Homo sapiens RABL2A (Rab-like protein 2A) [Q9UBK7]

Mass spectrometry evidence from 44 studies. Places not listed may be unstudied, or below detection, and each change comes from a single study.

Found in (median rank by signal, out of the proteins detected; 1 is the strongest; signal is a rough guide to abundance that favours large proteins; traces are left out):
sperm  #1700 of 5000 (3 studies, 1200 to 2000)
bronchoalveolar lavage fluid  #1700 of 4600 (1 study)
osteoblasts  #2800 of 7100 (1 study)
induced neurons  #3400 of 8700 (2 studies, 3000 to 3800)
differentiated neural progenitor cells  #2800 of 5900 (1 study)
prefrontal cortex  #3600 of 8500 (1 study)
iPSC-derived astrocytes (Homo sapiens with JC polyomavirus)  #3500 of 7600 (1 study)
cortical organoids  #2700 of 4100 (2 studies, 2100 to 3200)
hippocampus  #3200 of 4800 (1 study)
giant cell tumor of bone cells  #3800 of 7000 (1 study)
MAST109 cells  #4300 of 8700 (1 study)
colon cancer cells  #3600 of 6100 (1 study)
white matter  #3900 of 6900 (1 study)
SH-SY5Y cells  #4500 of 8700 (3 studies, 4400 to 6400)
bone marrow mesenchymal stem cells  #4100 of 7100 (1 study)
Mast97 cells  #4600 of 8700 (1 study)
fibroblasts  #4200 of 7300 (1 study)
osteosarcoma cells  #4200 of 7100 (1 study)
fibroblasts (Homo sapiens with Murine respirovirus)  #4300 of 7300 (1 study)
HCT116 cells  #4500 of 8100 (2 studies, 3700 to 5300)
induced pluripotent stem cells  #4600 of 7900 (2 studies, 4000 to 5100)
hippocampal graft (Homo sapiens with Mus musculus)  #4600 of 7600 (1 study)
HFFF2 cells  #4300 of 6700 (1 study)
renal proximal tubular epithelial cells (Homo sapiens with BK polyomavirus)  #4400 of 6400 (1 study)
HT-1080 cells  #5200 of 8900 (1 study)
KM12C cells  #4500 of 6800 (1 study)
PANC-1 cells  #4900 of 7800 (1 study)
HEK293 cells  #5400 of 8700 (1 study)
iPSC-derived neural cells  #5400 of 8300 (1 study)
A549 cells  #5300 of 8100 (3 studies, 3100 to 6600)
ARPE-19 cells  #5500 of 8300 (1 study)
SEM cells  #5600 of 8100 (1 study)
KCNR cells  #5900 of 8700 (1 study)

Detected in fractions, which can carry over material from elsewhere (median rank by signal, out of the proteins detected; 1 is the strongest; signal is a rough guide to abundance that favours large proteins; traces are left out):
KE-37 cells, centrosomes  #780 of 3000 (1 study)

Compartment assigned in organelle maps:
cytosol  U2OS cells, HEK293 cells, SGBS adipocytes, SGBS preadipocytes, CFBE41o- cells

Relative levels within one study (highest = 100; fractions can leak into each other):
HCC1599 cells 100, SUM185PE cells 87, MDA-MB-468 cells 74, MDA-MB-453 cells 67, down to BT-549 cells 45

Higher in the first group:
cisplatin vs dimethylformamide vehicle, in human A549 lung carcinoma cells: 1.6× (n=5)
E326K GCase overexpression vs empty vector, in human Flp-In T-REx HEK293 cells inducibly expressing V5-FLAG-tagged GCase or empty vector: 1.5× (n=2)
L444P GCase overexpression vs empty vector, in human Flp-In T-REx HEK293 cells inducibly expressing V5-FLAG-tagged GCase or empty vector: 1.3× (n=2)
miR-34a vs negative control siRNA, in human HEK293T cells: 1.4× (n=5)
abasic-modified miR-34a vs negative control siRNA, in human HEK293T cells: 1.4× (n=5)
Ngn2-induced neurons (18 days) vs hiPSCs, in human hiPSC-derived Ngn2-induced neurons vs human hiPSCs: 3× (n=2)
day 7 of neuronal induction vs undifferentiated iPSCs, in human iPSC-derived cells carrying doxycycline-inducible NGN2, cultured feeder-free: 1.8× (n=3)
day 14 of neuronal induction vs undifferentiated iPSCs, in human iPSC-derived cells carrying doxycycline-inducible NGN2, cultured feeder-free: 2.4× (n=3)
imatinib-resistant ImR vs parental K562, both drug-free, in human K562 chronic myeloid leukemia cells and their imatinib-resistant derivative ImR: 1.5× (n=4)

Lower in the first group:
palbociclib alone (enlarged) vs palbociclib plus Torin1 for 6 days, in human RPE1 cells arrested in G1 with palbociclib: 1.7× (n=3)